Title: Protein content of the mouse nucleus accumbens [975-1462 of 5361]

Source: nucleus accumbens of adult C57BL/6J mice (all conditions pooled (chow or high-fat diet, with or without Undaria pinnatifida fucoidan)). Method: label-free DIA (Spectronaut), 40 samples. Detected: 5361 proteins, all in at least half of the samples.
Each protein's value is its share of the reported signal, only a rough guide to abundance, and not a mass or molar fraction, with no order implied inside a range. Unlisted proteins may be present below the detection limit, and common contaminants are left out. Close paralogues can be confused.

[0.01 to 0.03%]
- 2010300C02Rik, Protein 2010300C02Rik
- Acad8, Isobutyryl-CoA dehydrogenase, mitochondrial
- Ache, Acetylcholinesterase
- Aco1, Cytoplasmic aconitate hydratase
- Acot1, Acyl-coenzyme A thioesterase 1
- Acsl1, Long-chain-fatty-acid--CoA ligase 1
- Acss1, Acetyl-coenzyme A synthetase 2-like, mitochondrial
- Actn4, Alpha-actinin-4
- Adk, Adenosine kinase
- Adprh, ADP-ribosylhydrolase ARH1
- Agl, Protein Agl
- Ahcyl1, S-adenosylhomocysteine hydrolase-like protein 1
- Aifm1, Apoptosis-inducing factor 1, mitochondrial
- Ak4, Adenylate kinase 4, mitochondrial
- Akap5, A-kinase anchor protein 5
- Akr1b10, MCG142264, isoform CRA_b
- Aldh4a1, Delta-1-pyrroline-5-carboxylate dehydrogenase, mitochondrial
- Aldh9a1, 4-trimethylaminobutyraldehyde dehydrogenase
- Ampd2, AMP deaminase 2
- Ap1g1, AP-1 complex subunit gamma-1
- Ap3d1, AP-3 complex subunit delta-1
- Apex1, DNA repair nuclease/redox regulator APEX1
- Apoo, MICOS complex subunit Mic26
- Arfgap1, ADP-ribosylation factor GTPase-activating protein 1
- Arrb1, Beta-arrestin-1
- Atcay, Caytaxin
- Atg3, Ubiquitin-like-conjugating enzyme ATG3
- Atp5mk, ATP synthase F(0) complex subunit k, mitochondrial
- Atpaf1, ATP synthase mitochondrial F1 complex assembly factor 1
- Atxn10, Ataxin-10
- Avl9, Late secretory pathway protein AVL9 homolog
- Blvrb, Flavin reductase (NADPH)
- Bphl, Serine hydrolase BPHL
- Braf, Serine/threonine-protein kinase B-raf
- C2cd2l, Phospholipid transfer protein C2CD2L
- Camk1, Calcium/calmodulin-dependent protein kinase type 1
- Camkk1, Calcium/calmodulin-dependent protein kinase kinase 1
- Capn2, Calpain-2 catalytic subunit
- Capza1, Capping protein (Actin filament) muscle Z-line, alpha 1
- Carhsp1, Calcium-regulated heat stable protein 1
- Cd47, Leukocyte surface antigen CD47
- Cdh13, Cadherin-13
- Cisd1, CDGSH iron-sulfur domain-containing protein 1
- Ckap5, Cytoskeleton-associated protein 5
- Clasp2, CLIP-associating protein 2
- Clvs1, Clavesin-1
- Cmpk2, UMP-CMP kinase 2, mitochondrial
- Cnnm3, Metal transporter CNNM3
- Cntnap1, Contactin-associated protein 1
- Coasy, Bifunctional coenzyme A synthase
- Cops5, COP9 signalosome complex subunit 5
- Cops6, COP9 signalosome complex subunit 6
- Cops8, COP9 signalosome complex subunit 8
- Cox4i1, Cytochrome c oxidase subunit 4 isoform 1, mitochondrial
- Cpne1, Copine-1
- Crk, Adapter molecule crk
- Cryl1, Lambda-crystallin homolog
- Cryz, Quinone oxidoreductase
- Ctnna2, Catenin alpha-2
- Ctps2, CTP synthase 2
- Cul2, Cullin-2
- Cyc1, Cytochrome c1, heme protein, mitochondrial
- Dbnl, Drebrin-like protein
- Dctn4, Dynactin subunit 4
- Ddc, Aromatic-L-amino-acid decarboxylase
- Ddx3x, ATP-dependent RNA helicase DDX3X
- Decr1, 2,4-dienoyl-CoA reductase [(3E)-enoyl-CoA-producing], mitochondrial
- Dnajc5, DnaJ homolog subfamily C member 5
- Dock3, Dedicator of cytokinesis protein 3
- Dpp10, Inactive dipeptidyl peptidase 10
- Dpp3, Dipeptidyl peptidase 3
- Dynll2, Dynein light chain 2, cytoplasmic
- Eif2s1, Eukaryotic translation initiation factor 2 subunit 1
- Eif3b, Eukaryotic translation initiation factor 3 subunit B
- Eif4g1, Eukaryotic translation initiation factor 4 gamma 1
- Eif5, Eukaryotic translation initiation factor 5
- Epm2aip1, EPM2A-interacting protein 1
- Ermn, Ermin
- Ethe1, Persulfide dioxygenase ETHE1, mitochondrial
- Ezr, Ezrin
- Fau, Ubiquitin-like FUBI-ribosomal protein eS30 fusion protein
- Flot1, Flotillin-1
- Fth1, Ferritin heavy chain
- Fto, Alpha-ketoglutarate-dependent dioxygenase FTO
- Gatd1, Glutamine amidotransferase-like class 1 domain-containing protein 1
- Gclc, Glutamate--cysteine ligase catalytic subunit
- Gdpd1, Lysophospholipase D GDPD1
- Ggt7, Glutathione hydrolase 7
- Git1, ARF GTPase-activating protein GIT1
- Glrx5, Glutaredoxin-related protein 5, mitochondrial
- Gmppb, Mannose-1-phosphate guanylyltransferase catalytic subunit beta
- Gnl1, Guanine nucleotide-binding protein-like 1
- Gosr2, Golgi SNAP receptor complex member 2
- Gpsm1, G-protein-signaling modulator 1
- Gpx4, Phospholipid hydroperoxide glutathione peroxidase GPX4
- Grk2, Beta-adrenergic receptor kinase 1
- Grm2, Metabotropic glutamate receptor 2
- Gss, Glutathione synthetase
- Gstm7, Glutathione S-transferase Mu 7
- Hars2, Histidine--tRNA ligase, mitochondrial
- Hdgfl3, Hepatoma-derived growth factor-related protein 3
- Hepacam, Hepatic and glial cell adhesion molecule
- Hexb, Beta-hexosaminidase subunit beta
- Hnrnpa0, Heterogeneous nuclear ribonucleoprotein A0
- Homer1, Homer protein homolog 1
- Hsd17b12, Very-long-chain 3-oxoacyl-CoA reductase
- Hsd17b4, Peroxisomal multifunctional enzyme type 2
- Hsd17b8, (3R)-3-hydroxyacyl-CoA dehydrogenase
- Hyou1, Hypoxia up-regulated protein 1
- Iars2, Isoleucine--tRNA ligase, mitochondrial
- Ide, Insulin-degrading enzyme
- Impa1, Inositol (Myo)-1(Or 4)-monophosphatase 1
- Irgq, Immunity-related GTPase family Q protein
- Isoc2a, Isochorismatase domain-containing protein 2A
- Itih2, Inter-alpha-trypsin inhibitor heavy chain H2
- Itpa, Inosine triphosphate pyrophosphatase
- Kars1, Lysine--tRNA ligase
- Kcnab2, Voltage-gated potassium channel subunit beta-2
- Kiaa0513, Uncharacterized protein KIAA0513
- Lin7a, Protein lin-7 homolog A
- Lrba, Lipopolysaccharide-responsive and beige-like anchor protein
- Lrp1, Prolow-density lipoprotein receptor-related protein 1
- Lrrc47, Leucine-rich repeat-containing protein 47
- Lypla1, Acyl-protein thioesterase 1
- Mccc1, Methylcrotonoyl-CoA carboxylase subunit alpha, mitochondrial
- Me2, NAD-dependent malic enzyme, mitochondrial
- Med24, Mediator of RNA polymerase II transcription subunit 24
- Mogs, Mannosyl-oligosaccharide glucosidase
- Mpi, Mannose-6-phosphate isomerase
- Mpp1, 55 kDa erythrocyte membrane protein
- Mpst, 3-mercaptopyruvate sulfurtransferase
- mt-Atp8, ATP synthase protein 8
- Mtcl3, Microtubule cross-linking factor 3
- Mtfmt, Methionyl-tRNA formyltransferase, mitochondrial
- Mthfd1l, Monofunctional C1-tetrahydrofolate synthase, mitochondrial
- Mtpn, Myotrophin
- Mydgf, Myeloid-derived growth factor
- Myo18a, Unconventional myosin-XVIIIa
- Nampt, Nicotinamide phosphoribosyltransferase
- Ndufab1, Acyl carrier protein, mitochondrial
- Ndufs1, NADH-ubiquinone oxidoreductase 75 kDa subunit, mitochondrial
- Ndufs3, NADH dehydrogenase [ubiquinone] iron-sulfur protein 3, mitochondrial
- Nrxn1, Neurexin-1
- Ntrk2, BDNF/NT-3 growth factors receptor
- Oga, Protein O-GlcNAcase
- Oxsr1, Serine/threonine-protein kinase OSR1
- Pacs2, Phosphofurin acidic cluster sorting protein 2
- Pck2, Phosphoenolpyruvate carboxykinase [GTP], mitochondrial
- Pdia4, Protein disulfide-isomerase A4
- Pdk1, [Pyruvate dehydrogenase (acetyl-transferring)] kinase isozyme 1, mitochondrial
- Pdk3, [Pyruvate dehydrogenase (acetyl-transferring)] kinase isozyme 3, mitochondrial
- Pdp1, [Pyruvate dehydrogenase [acetyl-transferring]]-phosphatase 1, mitochondrial
- Pdpk1, 3-phosphoinositide-dependent protein kinase 1
- Penk, Proenkephalin-A
- Pepd, Xaa-Pro dipeptidase
- Pgrmc2, Membrane-associated progesterone receptor component 2
- Phkb, Phosphorylase b kinase regulatory subunit beta
- Pip4k2c, Phosphatidylinositol 5-phosphate 4-kinase type-2 gamma
- Plcxd3, PI-PLC X domain-containing protein 3
- Ppfia3, Liprin-alpha-3
- Ppp1r2, Protein phosphatase inhibitor 2
- Ppp2r5c, Serine/threonine-protein phosphatase 2A 56 kDa regulatory subunit gamma isoform
- Ppp2r5e, Serine/threonine-protein phosphatase 2A 56 kDa regulatory subunit epsilon isoform
- Prpf19, Pre-mRNA-processing factor 19
- Psd3, PH and SEC7 domain-containing protein 3
- Psmc4, 26S proteasome regulatory subunit 6B
- Psmd13, 26S proteasome non-ATPase regulatory subunit 13
- Psmd2, 26S proteasome non-ATPase regulatory subunit 2
- Psmd3, 26S proteasome non-ATPase regulatory subunit 3
- Psmd4, 26S proteasome non-ATPase regulatory subunit 4
- Psmd6, 26S proteasome non-ATPase regulatory subunit 6
- Psmd7, 26S proteasome non-ATPase regulatory subunit 7
- Psmd8, 26S proteasome non-ATPase regulatory subunit 8
- Psph, Phosphoserine phosphatase
- Ptbp2, Polypyrimidine tract-binding protein 2
- Ptges2, Prostaglandin E synthase 2
- Ptgr2, Prostaglandin reductase 2
- Ptgr3, Prostaglandin reductase-3
- Ptprs, Receptor-type tyrosine-protein phosphatase S
- Purb, Transcriptional regulator protein Pur-beta
- Pygl, Glycogen phosphorylase, liver form
- Rab3gap1, Rab3 GTPase-activating protein catalytic subunit
- Rab5b, Ras-related protein Rab-5B
- Rabl6, Rab-like protein 6
- Rapgef2, Rap guanine nucleotide exchange factor 2
- Rbp1, Retinol-binding protein 1
- Reep5, Receptor accessory protein 5, isoform CRA_a
- Rheb, GTP-binding protein Rheb
- Rhot1, Mitochondrial Rho GTPase 1
- Rida, 2-iminobutanoate/2-iminopropanoate deaminase
- Rint1, RAD50-interacting protein 1
- Rnh1, Ribonuclease inhibitor
- Rogdi, Protein rogdi homolog
- Rpl22, Large ribosomal subunit protein eL22
- Rpl31, Large ribosomal subunit protein eL31
- Rpl4, Large ribosomal subunit protein uL4
- Rpl6, Large ribosomal subunit protein eL6
- Rps10, Small ribosomal subunit protein eS10
- Rps13, Small ribosomal subunit protein uS15
- Rps15a, Small ribosomal subunit protein uS8
- Rps2, Small ribosomal subunit protein uS5
- Rps6, Small ribosomal subunit protein eS6
- Rraga, Ras-related GTP-binding protein A
- Sacs, Sacsin
- Sbf1, Myotubularin-related protein 5
- Scrn3, Secernin-3
- Sec14l2, SEC14-like protein 2
- Sec24c, Protein Sec24c
- Sec31a, Protein transport protein Sec31A
- Sfxn3, Sideroflexin-3
- Sh3bgrl2, SH3 domain-binding glutamic acid-rich-like protein 2
- Slc6a1, Sodium- and chloride-dependent GABA transporter 1
- Slc6a3, Sodium-dependent dopamine transporter
- Smarcc2, SWI/SNF complex subunit SMARCC2
- Smcr8, Guanine nucleotide exchange protein SMCR8
- Snap47, Synaptosomal-associated protein 47
- Snrpd3, Small nuclear ribonucleoprotein Sm D3
- Snta1, Alpha-1-syntrophin
- Snx1, Sorting nexin 1
- Snx2, Sorting nexin-2
- Snx27, Sorting nexin-27
- Snx3, Sorting nexin 3
- Sord, Sorbitol dehydrogenase
- Srsf2, Serine/arginine-rich splicing factor 2
- Stam, Signal transducing adapter molecule 1
- Strn, Striatin
- Sugt1, Protein SGT1 homolog
- Sumo3, Small ubiquitin-related modifier 3
- Sv2c, Synaptic vesicle glycoprotein 2C
- Tbc1d24, TBC1 domain family member 24
- Tbck, TBC domain-containing protein kinase-like protein
- Tfg, Protein Tfg
- Tigar, Fructose-2,6-bisphosphatase TIGAR
- Tln2, Talin-2
- Tmod1, Tropomodulin-1
- Tmod2, Tropomodulin-2
- Tnpo1, Transportin-1
- Tom1, Target of Myb1 membrane trafficking protein
- Tpd52l2, Tumor protein D54
- Tpp1, Tripeptidyl-peptidase 1
- Trappc3, Trafficking protein particle complex subunit 3
- Tsr2, Pre-rRNA-processing protein TSR2 homolog
- Ttc7b, Tetratricopeptide repeat protein 7B
- Twf1, Twinfilin-1
- Uba2, SUMO-activating enzyme subunit 2
- Uchl3, Ubiquitin carboxyl-terminal hydrolase isozyme L3
- Ufd1, Ubiquitin recognition factor in ER-associated degradation protein 1
- Uqcrc2, Cytochrome b-c1 complex subunit 2, mitochondrial
- Vapa, Vesicle-associated membrane protein-associated protein A
- Vbp1, Prefoldin subunit 3
- Vcan, Versican core protein
- Vdac1, Voltage-dependent anion-selective channel protein 1
- Vps45, Vacuolar protein sorting-associated protein 45
- Wdr54, WD repeat-containing protein 54
- Xpo7, Exportin-7

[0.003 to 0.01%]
- Abhd12, Lysophosphatidylserine lipase ABHD12
- Abracl, Costars family protein ABRACL
- Acadvl, Very long-chain specific acyl-CoA dehydrogenase, mitochondrial
- Actn2, Alpha-actinin-2
- Actr10, Actin-related protein 10
- Adrm1, Proteasomal ubiquitin receptor ADRM1
- Adsl, Adenylosuccinate lyase
- Afg3l2, Mitochondrial inner membrane m-AAA protease component AFG3L2
- Aip, AH receptor-interacting protein
- Ak5, Adenylate kinase isoenzyme 5
- Aldh18a1, Delta-1-pyrroline-5-carboxylate synthase
- Anxa3, Annexin A3
- Ap1s1, AP-1 complex subunit sigma-1A
- Apeh, Acylamino-acid-releasing enzyme
- Arcn1, Coatomer subunit delta
- Arfgef2, Brefeldin A-inhibited guanine nucleotide-exchange protein 2
- Arfip2, Arfaptin-2
- Arhgap35, Rho GTPase-activating protein 35
- Arhgap44, Rho GTPase-activating protein 44
- Arhgef7, Rho guanine nucleotide exchange factor 7
- Arl8b, ADP-ribosylation factor-like protein 8B
- Arpc1b, Actin-related protein 2/3 complex subunit 1B
- Asap1, Arf-GAP with SH3 domain, ANK repeat and PH domain-containing protein 1
- Atp6v0c, V-type proton ATPase 16 kDa proteolipid subunit c
- Bag6, Large proline-rich protein BAG6
- Bcl2l13, Bcl-2-like protein 13
- Bles03, UPF0696 protein C11orf68 homolog
- Cacna2d1, Voltage-dependent calcium channel subunit alpha-2/delta-1
- Camk2b, Calcium/calmodulin-dependent protein kinase type II subunit beta
- Cdh2, Cadherin-2
- Celf2, CUGBP Elav-like family member 2
- Clic4, Chloride intracellular channel protein 4
- Clpp, ATP-dependent Clp protease proteolytic subunit, mitochondrial
- Clybl, Citramalyl-CoA lyase, mitochondrial
- Cnpy2, Protein canopy homolog 2
- Cntn2, Contactin-2
- Copb1, Coatomer subunit beta
- Copg2, Coatomer subunit gamma-2
- Cops7a, COP9 signalosome complex subunit 7a
- Coro7, Coronin-7
- Crat, Carnitine O-acetyltransferase
- Crkl, Crk-like protein
- Cul5, Cullin-5
- Cyth1, Cytohesin-1
- Dazap1, DAZ-associated protein 1
- Dcps, m7GpppX diphosphatase
- Dgkb, Diacylglycerol kinase beta
- Dip2b, Disco-interacting protein 2 homolog B
- Dlg4, Disks large homolog 4
- Drg2, Developmentally-regulated GTP-binding protein 2
- Dync1li2, Cytoplasmic dynein 1 light intermediate chain 2
- Dynll1, Dynein light chain 1, cytoplasmic
- Echdc1, Ethylmalonyl-CoA decarboxylase
- Eif2b3, Translation initiation factor eIF2B subunit gamma
- Eif2s3x, Eukaryotic translation initiation factor 2 subunit 3, X-linked
- Eif3c, Eukaryotic translation initiation factor 3 subunit C
- Eif3f, Eukaryotic translation initiation factor 3 subunit F
- Eif3j1, Eukaryotic translation initiation factor 3 subunit J-A
- Eif3l, Eukaryotic translation initiation factor 3 subunit L
- Epha5, Ephrin type-A receptor 5
- Ephx2, Bifunctional epoxide hydrolase 2
- Exoc3, Exocyst complex component 3
- Fah, Fumarylacetoacetase
- Farsa, Phenylalanine--tRNA ligase alpha subunit
- Farsb, Phenylalanine--tRNA ligase beta subunit
- Fkbp3, Peptidyl-prolyl cis-trans isomerase FKBP3
- Fkbp4, Peptidyl-prolyl cis-trans isomerase FKBP4
- Flad1, FAD synthase
- Flna, Filamin-A
- Fry, Protein furry homolog
- Fsd1, Fibronectin type III and SPRY domain-containing protein 1
- Gart, Trifunctional purine biosynthetic protein adenosine-3
- Gcc2, GRIP and coiled-coil domain-containing protein 2
- Gcdh, Glutaryl-CoA dehydrogenase, mitochondrial
- Gdap1, Ganglioside-induced differentiation-associated protein 1
- Gfus, GDP-L-fucose synthase
- Gmpr, GMP reductase 1
- Gnpda1, Glucosamine-6-phosphate deaminase 1
- Grb2, Growth factor receptor-bound protein 2
- Gstz1, Maleylacetoacetate isomerase
- Gtf2i, General transcription factor II-I
- Gucy1a1, Guanylate cyclase soluble subunit alpha-1
- H2bc7/H2bc14/H2bc3/…, Histone H2B type 1-F/J/L
- H4c1, Histone H4
- Hacd3, Very-long-chain (3R)-3-hydroxyacyl-CoA dehydratase 3
- Hint2, Adenosine 5'-monophosphoramidase HINT2
- Hmgcl, Hydroxymethylglutaryl-CoA lyase, mitochondrial
- Hmox2, Heme oxygenase 2
- Hnrnpa3, Heterogeneous nuclear ribonucleoprotein A3
- Hnrnpf, Heterogeneous nuclear ribonucleoprotein F
- Hnrnph1, Heterogeneous nuclear ribonucleoprotein H
- Hnrnpm, Heterogeneous nuclear ribonucleoprotein M
- Hnrnpr, Heterogeneous nuclear ribonucleoprotein R
- Iars1, Isoleucine--tRNA ligase, cytoplasmic
- Idi1, Isopentenyl-diphosphate Delta-isomerase 1
- Inf2, Inverted formin-2
- Iqsec1, IQ motif and SEC7 domain-containing protein 1
- Isca2, Iron-sulfur cluster assembly 2 homolog, mitochondrial
- Itpr1, Inositol 1,4,5-trisphosphate-gated calcium channel ITPR1
- Kif5b, Kinesin-1 heavy chain
- Kpna1, Importin subunit alpha-5
- Lphn1, Latrophilin-1
- Lrpap1, Alpha-2-macroglobulin receptor-associated protein
- Lrrc4b, Leucine-rich repeat-containing protein 4B
- Lrrc57, Leucine-rich repeat-containing protein 57
- Lrrc59, Leucine-rich repeat-containing protein 59
- Lsamp, Limbic system-associated membrane protein
- Map1s, Microtubule-associated protein 1S
- Mars, Methionine--tRNA ligase, cytoplasmic
- Mccc2, Methylcrotonoyl-CoA carboxylase beta chain, mitochondrial
- Mlec, Malectin
- Mpp3, MAGUK p55 subfamily member 3
- Mtap, S-methyl-5'-thioadenosine phosphorylase
- Mtarc2, Mitochondrial amidoxime reducing component 2
- Myl6, Myosin light polypeptide 6
- Nagk, N-acetyl-D-glucosamine kinase
- Ncs1, Neuronal calcium sensor 1
- Ndrg1, Protein NDRG1
- Ndufv1, NADH dehydrogenase [ubiquinone] flavoprotein 1, mitochondrial
- Nif3l1, NIF3-like protein 1
- Nisch, Nischarin
- Nit1, Deaminated glutathione amidase
- Nit2, Omega-amidase NIT2
- Nln, Neurolysin, mitochondrial
- Nmral1, NmrA-like family domain-containing protein 1
- Nmt1, Glycylpeptide N-tetradecanoyltransferase 1
- Npm1, Nucleophosmin
- Nptxr, Neuronal pentraxin receptor
- Numbl, Numb-like protein
- Nup93, Nuclear pore complex protein Nup93
- Pafah1b3, Platelet-activating factor acetylhydrolase IB subunit alpha1
- Paip1, Polyadenylate-binding protein-interacting protein 1
- Pak2, Serine/threonine-protein kinase PAK 2
- Pdpr, Pyruvate dehydrogenase phosphatase regulatory subunit, mitochondrial
- Pex5l, PEX5-related protein
- Pfas, Phosphoribosylformylglycinamidine synthase
- Pgam2, Phosphoglycerate mutase 2
- Pik3ca, Phosphatidylinositol 3-kinase, catalytic, alpha polypeptide, isoform CRA_a
- Pithd1, PITH domain-containing protein 1
- Pitpnm1, Membrane-associated phosphatidylinositol transfer protein 1
- Plcb3, 1-phosphatidylinositol 4,5-bisphosphate phosphodiesterase beta-3
- Plcl2, Inactive phospholipase C-like protein 2
- Plxna1, Plexin-A1
- Plxna4, Plexin-A4
- Ppm1a, Protein phosphatase 1A
- Ppm1b, Ppm1b protein
- Ppm1f, Protein phosphatase 1F
- Ppm1l, Protein phosphatase 1L
- Pptc7, Protein phosphatase PTC7 homolog
- Praf2, PRA1 family protein 2
- Prepl, Prolyl endopeptidase-like
- Prkcsh, Glucosidase 2 subunit beta
- Prpsap1, MCG6846, isoform CRA_c
- Prrt3, Proline-rich transmembrane protein 3
- Psap, Prosaposin
- Psip1, PC4 and SFRS1-interacting protein
- Psmd5, 26S proteasome non-ATPase regulatory subunit 5
- Psmd9, 26S proteasome non-ATPase regulatory subunit 9
- Pspc1, Paraspeckle component 1
- Pten, Phosphatidylinositol 3,4,5-trisphosphate 3-phosphatase and dual-specificity protein phosphatase PTEN
- Ptgds, Prostaglandin-H2 D-isomerase
- Ptprd, Receptor-type tyrosine-protein phosphatase delta
- Pycr2, Pyrroline-5-carboxylate reductase 2
- Rab12, Ras-related protein Rab-12
- Rab21, Ras-related protein Rab-21
- Rab23, RAB23, member RAS oncogene family, isoform CRA_a
- Rab27b, Ras-related protein Rab-27B
- Rab39b, Ras-related protein Rab-39B
- Rab3gap2, Rab3 GTPase-activating protein non-catalytic subunit
- Rabgap1, Rab GTPase-activating protein 1
- Rac3, Ras-related C3 botulinum toxin substrate 3
- Rap1a, Ras-related protein Rap-1A
- Rap1gap, Rap1 GTPase-activating protein 1
- Rap1gap2, Rap1 GTPase-activating protein 2
- Rcc2, Protein RCC2
- Rdh14, Retinol dehydrogenase 14
- Rgs7, Regulator of G-protein signaling 7
- RO60, RNA-binding protein Ro60
- Rpl14, Large ribosomal subunit protein eL14
- Rpl23, Large ribosomal subunit protein uL14
- Rpl27a, Large ribosomal subunit protein uL15
- Rpl7, Large ribosomal subunit protein uL30
- Rps14, Small ribosomal subunit protein uS11
- Rsu1, Ras suppressor protein 1
- Rundc3a, RUN domain-containing protein 3A
- Sdhc, Succinate dehydrogenase cytochrome b560 subunit, mitochondrial
- Sec22b, Vesicle-trafficking protein SEC22b
- Sec23a, Protein transport protein Sec23A
- Serpinb1a, Leukocyte elastase inhibitor A
- Setd7, Histone-lysine N-methyltransferase SETD7
- Sh3bgrl, Adapter Sh3bgrl
- Sh3gl3, Endophilin-A3
- Sh3glb1, Endophilin-B1
- Slc25a12, Electrogenic aspartate/glutamate antiporter SLC25A12, mitochondrial
- Slc30a3, Probable proton-coupled zinc antiporter SLC30A3
- Slc32a1, Vesicular inhibitory amino acid transporter
- Slc44a1, Choline transporter-like protein 1
- Slc4a4, Electrogenic sodium bicarbonate cotransporter 1
- Slc6a17, Sodium-dependent neutral amino acid transporter SLC6A17
- Slc8a1, Slc8a1 protein
- Snx4, Sorting nexin-4
- Snx5, Sorting nexin-5
- Sos1, Son of sevenless homolog 1
- Srgap3, SLIT-ROBO Rho GTPase-activating protein 3
- Ssb, Lupus La protein homolog
- Stub1, E3 ubiquitin-protein ligase CHIP
- Stx7, Syntaxin-7
- Synpo, Synaptopodin
- Syt12, Synaptotagmin-12
- Tbc1d9b, TBC1 domain family member 9B
- Tln1, Talin-1
- Tmem30a, Cell cycle control protein 50A
- Tmx2, Thioredoxin-related transmembrane protein 2
- Tnpo3, Transportin-3
- Trappc1, Trafficking protein particle complex subunit 1
- Trappc4, Trafficking protein particle complex subunit 4
- Trnt1, CCA tRNA nucleotidyltransferase 1, mitochondrial
- Tsfm, Elongation factor Ts, mitochondrial
- Ttpal, Alpha-tocopherol transfer protein-like
- Twf2, Twinfilin-2
- Txndc5, Thioredoxin domain-containing protein 5
- Uba3, NEDD8-activating enzyme E1 catalytic subunit
- Ube2k, Ubiquitin-conjugating enzyme E2 K
- Ubxn1, UBX domain-containing protein 1
- Vapb, Vesicle-associated membrane protein-associated protein B
- Vps16, Vacuolar protein sorting-associated protein 16 homolog
- Vps25, Vacuolar protein-sorting-associated protein 25
- Vps52, Vacuolar protein sorting-associated protein 52 homolog
- Vwa5a, von Willebrand factor A domain-containing protein 5A
- Vwa8, von Willebrand factor A domain-containing protein 8
- Wasf2, Actin-binding protein WASF2
- Wasf3, Actin-binding protein WASF3
- Wasl, Actin nucleation-promoting factor WASL